## Uncharacterized protein (BP3302) in Bordetella pertussis

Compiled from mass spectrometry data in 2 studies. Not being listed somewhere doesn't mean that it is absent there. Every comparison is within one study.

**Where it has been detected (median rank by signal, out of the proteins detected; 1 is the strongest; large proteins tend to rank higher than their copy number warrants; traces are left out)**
- cultured cells [no. 460 of 1700 (2 studies, 380 to 540)]

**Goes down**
- Bordetella pertussis Tohama I cultured in Steiner-Scholte medium | iron-depleted vs iron-replete medium, wild type | quantified only in WT iron-replete (n=4)
- Bordetella pertussis Tohama I cultured in Steiner-Scholte medium | iron-depleted vs iron-replete medium, hfq mutant | quantified only in hfq mutant iron-replete (n=4)
- Bordetella pertussis Tohama I cells grown in Stainer-Scholte medium | 50 mM MgSO4 modulating conditions vs non-modulating conditions, in wild type | 2.7x (n=5)